CDK5 Cyclin-dependent kinase 5 in Macaca mulatta

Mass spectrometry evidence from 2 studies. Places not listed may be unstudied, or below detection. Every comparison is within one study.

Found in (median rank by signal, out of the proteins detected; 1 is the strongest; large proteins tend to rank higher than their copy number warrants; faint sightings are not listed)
- hippocampus	rank 960 of 5800 (1 study)
- supramarginal gyrus	rank 1100 of 6200 (1 study)
- superior temporal gyrus	rank 1200 of 6000 (1 study)
- hypothalamus	rank 1200 of 6100 (1 study)
- frontal pole	rank 1400 of 6000 (1 study)
- ileocecum	rank 1400 of 5300 (1 study)
- entorhinal cortex	rank 730 of 1300 (1 study)
- femoral vein	rank 1200 of 3300 (1 study)
- primary visual cortex	rank 800 of 1200 (1 study)
- ovary	rank 1600 of 4400 (1 study)
- pituitary gland	rank 2300 of 7200 (1 study)
- pancreas	rank 2500 of 5300 (1 study)
- adrenal gland	rank 3000 of 7100 (1 study)
- thyroid gland	rank 2900 of 5000 (1 study)
- fallopian tube	rank 4400 of 6400 (1 study)